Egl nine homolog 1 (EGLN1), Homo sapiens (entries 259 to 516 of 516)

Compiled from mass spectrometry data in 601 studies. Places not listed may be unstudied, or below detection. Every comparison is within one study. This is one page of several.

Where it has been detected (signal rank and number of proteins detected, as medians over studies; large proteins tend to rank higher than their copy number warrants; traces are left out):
- skin organoid epidermis | no. 3700 of 7100 (1 study)
- SK-N-BE(2)-C cells | no. 3100 of 4700 (1 study)
- tonsil | no. 3100 of 5000 (1 study)
- exocrine pancreas | no. 3400 of 5800 (2 studies, 3300 to 3500)
- HL-60 cells | no. 3400 of 5700 (1 study)
- PSN1 cells | no. 4200 of 8900 (1 study)
- heart | no. 2900 of 4200 (1 study)
- ME-1 cells | no. 3400 of 5800 (1 study)
- pericytes | no. 3600 of 6500 (1 study)
- liver sinusoidal endothelial cells | no. 3700 of 6800 (1 study)
- bronchial epithelial cells | no. 3300 of 5500 (1 study)
- PLB-985 cells | no. 3500 of 5900 (1 study)
- pericytes (Homo sapiens with Severe acute respiratory syndrome coronavirus 2) | no. 3600 of 6500 (1 study)
- THP-1 cells (Homo sapiens with Semliki Forest virus) | no. 3200 of 4900 (1 study)
- HepG2 cells | no. 3900 of 7400 (14 studies, middle half 3400 to 4400)
- SUM159PT cells | no. 3600 of 6400 (3 studies, 3600 to 3800)
- NB1 cells | no. 4100 of 8300 (2 studies, 3500 to 4800)
- cultured cancer cells | no. 4100 of 8300 (1 study)
- colorectal tumor | no. 4500 of 10000 (1 study)
- bronchial epithelial cells (Homo sapiens with Severe acute respiratory syndrome-related coronavirus) | no. 3400 of 5400 (1 study)
- giant cell tumor of bone cells | no. 3800 of 7000 (1 study)
- urothelial cells | no. 4000 of 7500 (1 study)
- bone marrow mesenchymal stromal cells | no. 3500 of 5800 (1 study)
- urothelial cells (Homo sapiens with BK polyomavirus) | no. 4000 of 7500 (1 study)
- IMR-90 cells | no. 4000 of 7500 (1 study)
- Caco-2 cells | no. 3800 of 6800 (3 studies, 1800 to 4700)
- bronchial epithelial cells (Homo sapiens with Severe acute respiratory syndrome coronavirus 2) | no. 3400 of 5400 (1 study)
- skin | no. 3300 of 5200 (1 study)
- exocrine pancreas parenchyma | no. 3500 of 5900 (1 study)
- HT-29 cells | no. 4200 of 8300 (4 studies, 2500 to 5600)
- hepatocytes | no. 3300 of 5100 (3 studies, 2200 to 3500)
- dermal lymphatic endothelial cells | no. 3100 of 4600 (1 study)
- dermal fibroblasts | no. 3500 of 5800 (3 studies, 1900 to 4000)
- EGI-1 cells | no. 3500 of 5800 (1 study)
- synovial membrane | no. 3900 of 7000 (1 study)
- HaCaT cells | no. 4200 of 8400 (3 studies, 3400 to 4300)
- iPSC-derived astrocytes (Homo sapiens with JC polyomavirus) | no. 4000 of 7600 (1 study)
- A431 cells | no. 4100 of 7900 (1 study)
- medulloblastoma tumor | no. 4200 of 8300 (1 study)
- COR-L24 cells | no. 4300 of 8500 (1 study)
- U2OS cells | no. 4100 of 7500 (6 studies, 1600 to 4400)
- articular chondrocytes | no. 4000 of 7200 (1 study)
- iPSC-derived cardiomyocytes | no. 4400 of 8800 (2 studies, 4000 to 4800)
- fibroblasts (Homo sapiens with Human betaherpesvirus 5) | no. 3900 of 6900 (1 study)
- breast tumor | no. 3900 of 6700 (1 study)
- HEK293T cells (Homo sapiens with Severe acute respiratory syndrome coronavirus 2) | no. 3400 of 5200 (1 study)
- TT cells | no. 4300 of 8100 (1 study)
- synovial fibroblasts | no. 3700 of 6000 (1 study)
- left atrium | no. 3400 of 5300 (1 study)
- entorhinal cortex | no. 3300 of 4800 (1 study)
- NCI-H292 cells | no. 3700 of 6000 (1 study)
- colon | no. 3600 of 5800 (2 studies, 2700 to 4600)
- KG-1a cells | no. 3700 of 6000 (1 study)
- BT-20 cells | no. 4300 of 8100 (1 study)
- 293T cells | no. 4200 of 7600 (1 study)
- THP-1 macrophages (Homo sapiens with Vaccinia virus) | no. 4100 of 7200 (1 study)
- 293T cells (Homo sapiens with Severe acute respiratory syndrome coronavirus 2) | no. 4200 of 7600 (1 study)
- ovarian tumor | no. 4100 of 7300 (3 studies, 4000 to 4200)
- SK-MEL-147 cells | no. 4300 of 8000 (1 study)
- embryonic stem cells | no. 4700 of 9300 (2 studies, 3200 to 6100)
- THP-1 macrophages | no. 3600 of 5500 (5 studies, 2500 to 3900)
- brain microvascular endothelial cells | no. 3500 of 5300 (3 studies, 2200 to 3800)
- PL-21 cells | no. 3700 of 5700 (1 study)
- SIG-M5 cells | no. 3700 of 5800 (1 study)
- medulloblastoma | no. 4300 of 7700 (2 studies, 4200 to 4400)
- Hs 578T cells | no. 3700 of 5600 (2 studies, 3500 to 3800)
- pancreatic tumor | no. 4400 of 8200 (2 studies, 4100 to 4800)
- Jurkat cells | no. 4100 of 7200 (8 studies, middle half 3300 to 4400)
- cholangiocytes | no. 4200 of 7500 (1 study)
- DLD-1 cells | no. 4300 of 7800 (4 studies, 1500 to 4800)
- osteosarcoma cells | no. 4100 of 7100 (1 study)
- HPAC cells | no. 3900 of 6100 (1 study)
- Ewing sarcoma xenograft tumors (Homo sapiens with Mus musculus) | no. 3700 of 5600 (1 study)
- MCF-7 cells | no. 4400 of 7800 (10 studies, middle half 3900 to 5000)
- SD-1 cells | no. 3700 of 5700 (1 study)
- pancreatic stroma | no. 3600 of 5300 (1 study)
- valve interstitial cells | no. 4300 of 7600 (1 study)
- neural progenitor cells | no. 4200 of 7300 (3 studies, 2100 to 4800)
- iPSC-derived cardiac cells | no. 4100 of 6800 (1 study)
- gastric cancer cell lines | no. 4300 of 7500 (1 study)
- glioblastoma cells | no. 4200 of 7200 (3 studies, 3900 to 5000)
- LX-2 cells | no. 4300 of 7300 (2 studies, 4100 to 4400)
- peripheral blood mononuclear cells | no. 3800 of 5700 (2 studies, 3300 to 4200)
- Huh7 cells (Homo sapiens with Severe acute respiratory syndrome coronavirus 2) | no. 4400 of 7600 (1 study)
- U937 cells | no. 4300 of 7300 (1 study)
- embryoid bodies | no. 4800 of 9000 (1 study)
- kidney cortex | no. 4000 of 6200 (1 study)
- bone marrow mesenchymal stem cells | no. 4300 of 7100 (1 study)
- lung adenocarcinoma cells | no. 4300 of 7100 (2 studies, 2800 to 5900)
- OCI-AML3 cells | no. 4000 of 6000 (1 study)
- hepatic stellate cells | no. 4100 of 6400 (1 study)
- kidney | no. 4100 of 6400 (1 study)
- kidney tubulointerstitium | no. 4300 of 6800 (1 study)
- osteoblasts | no. 4400 of 7100 (1 study)
- VL-17A cells | no. 4100 of 6100 (1 study)
- lentoid bodies | no. 4900 of 8700 (1 study)
- mobilized peripheral blood CD34+ cells | no. 4800 of 8300 (1 study)
- cultured adipocytes | no. 4100 of 6000 (1 study)
- trophectoderm-like cells | no. 4900 of 8600 (1 study)
- jejunal enterocytes | no. 4200 of 6200 (1 study)
- BE(2)-C cells | no. 4600 of 7400 (1 study)
- BJ-5ta cells | no. 4300 of 6400 (1 study)
- microglia | no. 4500 of 7200 (1 study)
- Ramos cells | no. 4300 of 6600 (1 study)
- HFFF2 cells | no. 4400 of 6700 (1 study)
- differentiated neural progenitor cells | no. 4100 of 5900 (1 study)
- HMy2.C1R cells | no. 4800 of 7700 (1 study)
- LPS141 cells | no. 5000 of 8200 (1 study)
- PEO1 cells | no. 4300 of 6300 (1 study)
- neural stem cells | no. 5000 of 8400 (2 studies, 4400 to 5700)
- colon goblet cells | no. 4500 of 6800 (1 study)
- mammary xenograft tumor (Homo sapiens with Mus musculus) | no. 4900 of 8100 (1 study)
- breast | no. 4500 of 6600 (2 studies, 4000 to 5000)
- HFFF2 cells (Homo sapiens with Human betaherpesvirus 5) | no. 4600 of 6800 (1 study)
- leukemic stem/progenitor cells | no. 4900 of 7800 (1 study)
- thoracic aorta | no. 4600 of 6800 (1 study)
- Caco-2 cells (Homo sapiens with Severe acute respiratory syndrome coronavirus 2) | no. 4800 of 7400 (1 study)
- OV231 cells | no. 4700 of 7200 (1 study)
- prostate cancer cells | no. 5500 of 9600 (1 study)
- VCaP cells | no. 4700 of 7100 (1 study)
- foreskin fibroblasts | no. 4800 of 7200 (1 study)
- transplanted colon organoids | no. 4700 of 6700 (1 study)
- T-ALL cells | no. 5000 of 7500 (1 study)
- induced pluripotent stem cells | no. 5400 of 8000 (5 studies, 5000 to 5500)
- SW1463 cells | no. 5600 of 8600 (1 study)

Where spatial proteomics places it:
- cytosol, including cytoskeleton | HCC827 cells, MCF7 cells, NCI-H322 cells
- nucleus | HEK293 cells, THP-1 cells

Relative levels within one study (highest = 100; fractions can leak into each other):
- haematopoietic and lymphoid cancer cell lines 100, skin cancer cell lines 87, kidney cancer cell lines 75, stomach cancer cell lines 63, down to soft tissue cancer cell lines 31
- BT-549 cells 100, HCC1187 cells 75, SK-BR-3 cells 73, LCC2 cells 67, down to MCF7 cells 50
- SUM149PT cells 100, HCC38 cells 69, BT-20 cells 60, HCC1419 cells 57, down to HCC1143 cells 33
- RKO cells 100, HT-29 cells 65, induced pluripotent stem cells 20
- foreskin fibroblasts 100, embryoid bodies 91, embryonic stem cells 45
- Mono-Mac-6 cells 100, RS4;11 cells 84, MM6 cells 73, OCI-AML5 cells 61, down to UT-7 cells 9
- SH-4 cells 100, SK-MEL-3 cells 50, SK-MEL-1 cells 48, A375 cells 47, down to RPMI-7951 cells 39
- COG-LL-402h cells 100, SUP-B15 cells 89, MHH-CALL-4 cells 75, NALL-1 cells 74, down to HPB-ALL cells 21
- COR-L24 cells 100, TT cells 94, SU.86.86 cells 25, KYSE-270 cells 8
- SK-N-AS cells 100, HEK293T cells 77, CAL-33 cells 39, Jurkat cells 32
- HEK293T cells 100, RPE1 cells 66, HCT116 cells 62, U2OS cells 52
- Hep3B cells 100, Huh7 cells 77, HLF cells 63, PLC/PRF/5 cells 55, down to PH5CH hepatocytes 19
- NCI-H1975 cells 100, SK-MEL-2 cells 95, NCI-H2030 cells 51, BLM cells 50, down to Jurkat cells 18
- PANC-1 cells 100, MIA PaCa-2 cells 69, Panc 10.05 cells 47, SW1990 cells 33, down to HPAC cells 23
- Hep3B cells 100, Huh7 cells 77, HLF cells 63, PLC/PRF/5 cells 55, down to PH5CH cells 18
- fractions of HEK293T cells: whole 100, microsomes 100, SEC61b-positive ER membrane vesicles 55

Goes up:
- 22Rv1 prostate cancer cells vs benign RWPE-1 cells, both in MEM [human 22Rv1 prostate cancer cells vs human RWPE-1 benign prostate epithelial cells]: 2.6× (n=3)
- thalidomide-degrader-resistant vs parental [human A1847 ovarian cancer cells]: 2.1× (n=4)
- EBV infection (7 days) vs uninfected [primary B cells isolated from human peripheral blood and cultured]: 1.3× (n=3)
- EBV infection (14 days) vs uninfected [primary B cells isolated from human peripheral blood and cultured]: 1.4× (n=3)
- BT-549 triple-negative breast cancer cells vs non-tumorigenic MCF-10A cells [human BT-549 breast cancer cells vs human MCF-10A breast epithelial cells]: 2.1× (n=9)
- 3D culture vs 2D culture [human C3A hepatocellular carcinoma cells]: 2× (n=3)
- day 43 vs day 0 of differentiation [human cerebral organoids derived from stem cells]: 2× (n=4)
- day 70 vs day 0 of differentiation [human cerebral organoids derived from stem cells]: 1.9× (n=4)
- differentiated cells vs stem cells [differentiated epithelial cells of human colon organoids grown in vitro vs stem cells of human colon organoids grown in vitro]: 1.6× (n=3)
- cortical organoids (IDMA medium) vs undifferentiated iPSCs [10-week cortical organoids differentiated from human induced pluripotent stem cells vs human induced pluripotent stem cells (UCLiOO017-A-1 line)]: 5.5× (n=3)
- cortical organoids (BrainPhys medium) vs undifferentiated iPSCs [10-week cortical organoids differentiated from human induced pluripotent stem cells vs human induced pluripotent stem cells (UCLiOO017-A-1 line)]: 3.2× (n=3)
- conversion into adipocyte-like cells vs non-converted fibroblasts [normal human dermal fibroblasts cultured in vitro]: 25× (n=6)
- 14 days of differentiation (PBS) vs undifferentiated [human neural stem cells differentiated in culture for 14 days vs human neural stem cells in culture]: 1.6× (n=3)
- embryoid bodies vs iPSCs [embryoid bodies differentiated from human hi12 iPSCs vs human hi12 induced pluripotent stem cells]: 3× (n=3)
- embryoid body differentiation vs undifferentiated stem cells [embryoid bodies differentiated from human H9 embryonic stem cells vs human H9 embryonic stem cells]: 1.9× (n=3)
- embryoid body differentiation vs undifferentiated stem cells [embryoid bodies differentiated from human HS980 embryonic stem cells vs human HS980 embryonic stem cells]: 2× (n=3)
- gefitinib-resistant HCC827/GR vs parental HCC827 [human HCC827 lung adenocarcinoma cells]: 2.2× (n=3)
- BRG1 knockout after 8 months vs early time point [human HCT116 colorectal cancer cells]: 1.5× (n=2)
- 14 days on 2D polystyrene vs day 0 [CD34-positive hematopoietic stem cells from mobilized peripheral blood of healthy donors, expanded in vitro]: 2.7× (n=4)
- 14 days on 3D PDMS scaffolds vs day 0 [CD34-positive hematopoietic stem cells from mobilized peripheral blood of healthy donors, expanded in vitro]: 2.8× (n=4)
- DFX (iron chelator) treatment vs untreated [human HepG2 cells]: 1.7× (n=3)
- miR-940 overexpression vs control pre-miR transfection [human HT-1080 fibrosarcoma cells]: 1.7× (n=4)
- Inflachromene (5 days) vs untreated [proliferative early-passage human IMR90 lung fibroblasts]: 1.5× (n=3)
- induced hepatocytes vs iPSCs, both control [induced hepatocytes differentiated from human iPSCs in culture vs human induced pluripotent stem cells]: 3.7× (n=5)
- Ngn2-induced neurons (18 days) vs hiPSCs [human hiPSC-derived Ngn2-induced neurons vs human hiPSCs]: 3.4× (n=2)
- day 2 vs day 0 of neuronal differentiation [H9 human embryonic stem cells differentiating into induced neurons by NGN2 induction]: 1.7× (n=2)
- day 4 vs day 0 of neuronal differentiation [H9 human embryonic stem cells differentiating into induced neurons by NGN2 induction]: 2.1× (n=2)
- day 6 vs day 0 of neuronal differentiation [H9 human embryonic stem cells differentiating into induced neurons by NGN2 induction]: 2.2× (n=2)
- day 8 vs day 0 of neuronal differentiation [H9 human embryonic stem cells differentiating into induced neurons by NGN2 induction]: 1.8× (n=2); this study has 2 more such comparisons
- day 7 of neuronal induction vs undifferentiated iPSCs [human iPSC-derived cells carrying doxycycline-inducible NGN2, cultured feeder-free]: 1.6× (n=3)
- day 14 of neuronal induction vs undifferentiated iPSCs [human iPSC-derived cells carrying doxycycline-inducible NGN2, cultured feeder-free]: 2× (n=3)
- day 3 of neuronal differentiation vs undifferentiated iPSCs [human KOLF2.1J iPSCs differentiated into neurons in culture]: 1.8× (n=5)
- day 10 of neuronal differentiation vs undifferentiated iPSCs [human KOLF2.1J iPSCs differentiated into neurons in culture]: 2× (n=5)
- day 14 of neuronal differentiation vs undifferentiated iPSCs [human KOLF2.1J iPSCs differentiated into neurons in culture]: 2.5× (n=5)
- day 21 of neuronal differentiation vs undifferentiated iPSCs [human KOLF2.1J iPSCs differentiated into neurons in culture]: 3.6× (n=5)
- day 28 of neuronal differentiation vs undifferentiated iPSCs [human KOLF2.1J iPSCs differentiated into neurons in culture]: 4.8× (n=5)
- day 21 of differentiation vs day 0 iPSCs [human Ff-I01 iPSCs differentiated into hepatocyte-like cells in 2D culture]: 2.2× (n=3)
- hepatocellular carcinoma tumor vs adjacent non-tumor tissue [liver tissue from patients with hepatocellular carcinoma]: 2.1× (n=124)
- LNCaP prostate cancer cells vs benign RWPE-1 cells, both in MEM [human LNCaP prostate cancer cells vs human RWPE-1 benign prostate epithelial cells]: 2.1× (n=3)
- lung tumor vs normal tumor-adjacent tissue [lung tissue of non-small cell lung cancer patients]: 1.6× (n=25)
- STARD7 shRNA knockdown vs control shRNA [human MCF7 breast cancer cells]: 1.5× (n=3)
- long-term zinc treatment vs untreated [human PC-3 prostate cancer cells]: 1.9× (n=3)
- PC3 prostate cancer cells vs benign RWPE-1 cells, both in MEM [human PC3 prostate cancer cells vs human RWPE-1 benign prostate epithelial cells]: 2.5× (n=3)
- fragile X syndrome vs control [neurons differentiated from human pluripotent stem cells]: 1.5× (n=4)
- palbociclib 6 days vs 2 days [human RPE1 cells arrested in G1 with palbociclib]: 1.4× (n=3)
- 3D culture vs 2D culture [human SK-HEP-1 hepatocellular carcinoma cells]: 2× (n=4)
- FB23-2 (8 µM, 24 h) vs DMSO [patient-derived SU-DIPGXIII diffuse midline glioma cells]: 2.4× (n=3)
- hypoxia vs normoxia, both at pH 7.4 [human SW1222 colorectal cancer cells]: 2.2× (n=3)
- hypoxia vs normoxia, both at pH 6.4 [human SW1222 colorectal cancer cells]: 1.9× (n=3)
- 2% DMSO vs N2B27 medium without DMSO [human naive pluripotent stem cells differentiated in 2D culture toward trophectoderm]: 2.7×
- 1 nM R1881 for 14 h vs DMSO [human VCaP prostate cancer cells after 2 days in hormone-deprived medium]: 1.6× (n=3)
- etoposide-resistant WERI-ETOR vs parental WERI-RB1 [human WERI-RB1 retinoblastoma cells]: quantified only in WERI-ETOR (n=5)

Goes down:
- bleomycin (60 ug/mL, 72 h) vs DMSO control [human A549 lung adenocarcinoma cells]: 1.5× (n=5)
- osteogenic induction for 14 days vs growth medium (day 0), mock control cells [human ASC/TERT1 adipose-derived mesenchymal stem cells carrying an empty vector]: 1.8× (n=3)
- osteogenic induction for 14 days vs growth medium (day 0), control shRNA cells [human ASC/TERT1 adipose-derived mesenchymal stem cells carrying a control shRNA vector]: 2.9× (n=3)
- prototypic OROV BeAn infection vs mock [brain organoids derived from human induced pluripotent stem cells]: 2× (n=3)
- novel reassortant OROV infection vs mock [brain organoids derived from human induced pluripotent stem cells]: 1.8× (n=3)
- alpha variant SARS-CoV-2 (7 days) vs not infected [human Calu-3 lung adenocarcinoma cells]: 1.3× (n=3)
- IMT1 (48 h) vs untreated [cultured human cancer cells]: 1.7× (n=5)
- IMT1 (96 h) vs untreated [cultured human cancer cells]: 2.4× (n=5)
- Barrett's esophagus vs normal esophagus [esophageal biopsies from humans]: 1.8× (n=5)
- SDHA knockout vs control [human HEK293 cells]: 1.7× (n=3)
- serum-free substitute vs fetal bovine serum at seeding, 3 weeks culture [3D spheroids of primary human hepatocytes]: 1.8× (n=4)
- venetoclax-azacitidine resistant subline vs parental [human HL-60 acute myeloid leukemia cells]: 1.6× (n=4)
- narciclasine (24 h) vs DMSO [human HMC3 microglial cells]: 1.5× (n=3)
- Torin2 (24 h) vs DMSO [human HMC3 microglial cells]: 1.7× (n=3)
- PHD2 and GSTP1 double knockout vs control [human HT29 colorectal cancer cells]: 6.8× (n=3)
- iPSC 201B7 vs parental dermal fibroblasts [human induced pluripotent stem cells 201B7 vs human dermal fibroblasts HDF1388 in culture]: 1.7× (n=3)
- chronic BRAF-inhibitor resistant vs parental, both DMSO-treated [human K029A melanoma cells]: 3.5× (n=3)
- imatinib-resistant ImR vs parental K562, both drug-free [human K562 chronic myeloid leukemia cells and their imatinib-resistant derivative ImR]: 1.4× (n=4)
- LIN28A overexpression vs empty vector [human K562 cells stably transduced with a lentiviral vector]: 1.3× (n=3)
- formalin-fixed paraffin-embedded vs fresh frozen preservation [WHO grade I meningioma tumour tissue from patients]: 1.8× (n=8)
- IGF1 supplementation vs none, day 5 of differentiation [primary human myotubes differentiated in culture from skeletal muscle myoblasts in serum-free medium]: 1.8× (n=4)
- day 10 vs day 1 of differentiation, with IGF1 [primary human myotubes differentiated in culture from skeletal muscle myoblasts in serum-free medium]: 6.3× (n=4)
- 500 nM brequinar (7 days) vs DMSO [human PaTu-8902 pancreatic cancer cells]: 1.7× (n=3)
- 5 uM brequinar (7 days) vs DMSO [human PaTu-8902 pancreatic cancer cells]: 1.5× (n=3)
- compound T (48 h) vs DMSO [human PC3 cells]: 1.6× (n=3)
- KSFM vs MEM culture medium in RWPE-1 cells [human RWPE-1 benign prostate epithelial cells]: 1.8× (n=3)
- 10 µM TBBPA vs DMSO (8 days) [in vitro differentiated human SGBS adipocytes]: 1.8× (n=4)
- differentiated vs undifferentiated, wild type [human SH-SY5Y neuroblastoma cells]: 1.5× (n=3)
- MZ1-resistant vs parental [human SUM159 breast cancer cells]: quantified only in parental (n=4)
- PMA-differentiated M0 macrophages vs undifferentiated THP-1 monocytes [PMA-differentiated human THP-1 macrophages vs human THP-1 cells]: 2.2× (n=3)
- 10 µM L41 (72 h) vs untreated [human U251 glioblastoma cells]: 1.8× (n=3)
- DYRK1A knockdown (doxycycline 72 h) vs same cells without doxycycline [human U251 glioblastoma cells carrying doxycycline-inducible shRNA]: 1.6× (n=3)
- DYRK1A shRNA vs scramble control, both with doxycycline for 72 h [human U251 glioblastoma cells carrying doxycycline-inducible shRNA]: 1.8× (n=3)
- temozolomide for 6 days vs untreated [human U251 glioblastoma cells under continuous temozolomide treatment]: 1.6× (n=5)
- laminar shear stress vs static [human umbilical vein endothelial cells (HUVEC) cultured under flow or static conditions]: 1.9× (n=4)
- oscillatory shear stress vs static [human umbilical vein endothelial cells (HUVEC) cultured under flow or static conditions]: 1.6× (n=4)

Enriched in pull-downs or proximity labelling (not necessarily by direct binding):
- GST-Spike tail (1237-1273) pull-down vs GST alone [glutathione-Sepharose pull-downs from human 293T cell lysate]: 94× (n=3)
- RAF1 catalytic domain-TurboID vs GFP-TurboID, both amino acid starved for 30 min [streptavidin pull-downs of biotinylated proteins from human cells with doxycycline-inducible TurboID fusions]: quantified only in CAT AA starved (n=3)
- RPAP3 BioID vs EGFP BioID, with FBS [streptavidin pull-downs of BioID-labelled proteins from human Flp-In T-REx 293 cells]: 2.7× (n=3)
- RPAP3 BioID vs EGFP BioID, starvation [streptavidin pull-downs of BioID-labelled proteins from human Flp-In T-REx 293 cells]: 3.8× (n=3)
- BioID2-CLUH vs GFP-BioID2 [streptavidin pull-downs of biotinylated proteins from human HCT116 cells]: 5.8× (n=3)
- FLAG-SCRIB pull-down vs control pull-down [anti-FLAG pull-downs from human HEK293T cells]: quantified only in SCRIB bait (n=9)
- BirA-alpha-catenin pull-down vs BirA empty vector [streptavidin pull-downs from human HLF hepatocellular carcinoma cells expressing doxycycline-induced BirA-tagged proteins]: quantified only in BirA-CTNNA1 (n=3)

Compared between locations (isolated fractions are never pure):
- nucleus vs cytosol, resting cells [Homo sapiens CD4+ T cells]: 3.2× lower (n=3)
- membrane/organelle fraction vs cytosol, resting cells [Homo sapiens CD4+ T cells]: 2.1× lower (n=3)
- isolated cerebral vessels vs bulk cortical tissue [cortical brain tissue of healthy adult humans]: 4.3× lower (n=4)
- foreskin fibroblasts vs HS980 embryonic stem cells [Homo sapiens]: 2.1× higher (n=3)
- HepG2 cells vs PH5CH hepatocytes [Homo sapiens]: 2× higher (n=3)
- HLE cells vs PH5CH hepatocytes [Homo sapiens]: 2.6× higher (n=3)
- HT-29 cells vs iPSCs [Homo sapiens]: 3.2× higher (n=3)
- hiPS cells vs HEK293 cells, both carrying inducible KRAB-dCas9 [Homo sapiens]: 12× lower (n=3)
- islets vs exocrine tissue, non-pregnant [Homo sapiens]: 1.5× lower (n=6)
- RKO cells vs iPSCs [Homo sapiens]: 4.9× higher (n=3)

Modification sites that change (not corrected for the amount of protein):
- S125 phosphorylation (Q9GZT9): 10% serum (10 min) vs untreated [human cardiac myocytes (HCM) in culture]: 1.7× lower (n=4)
- S125 phosphorylation (Q9GZT9): 10% serum (10 min) vs untreated [human DLD-1 cells]: 1.8× lower (n=4)
- S125 phosphorylation (Q9GZT9): 10% serum (10 min) vs untreated [human HaCaT cells]: 2.6× lower (n=4)
- S125 phosphorylation (Q9GZT9): Salmonella infection (30 min) vs uninfected [human HCT116 cells]: 2.8× lower (n=3)
- S125 phosphorylation (Q9GZT9): Salmonella infection (2 h) vs uninfected [human HCT116 cells]: 2.1× lower (n=3)
- S125 phosphorylation (Q9GZT9): 10% serum (10 min) vs untreated [human MIA PaCa-2 cells]: 1.5× lower (n=4)
- S125 phosphorylation (Q9GZT9): okadaic acid vs untreated [human retinal pigment epithelial cells]: 2.6× higher (n=3)
- S125 phosphorylation (Q9GZT9): differentiated adipocytes (solvent) vs preadipocytes [differentiated human SGBS adipocytes at day 12 vs human SGBS preadipocytes]: 65× lower (n=4)
- S125 phosphorylation (Q9GZT9): 8 days vs 0 min of differentiation [human pluripotent stem cells differentiating into cerebral organoids]: 2.3× higher (n=4)
- S125 phosphorylation (Q9GZT9): lipid-tethered Siglec-9 glycopolypeptide vs vehicle, both with LPS for 5 min [CMAS knockout THP-1 macrophages stimulated with LPS]: 1.6× lower (n=3)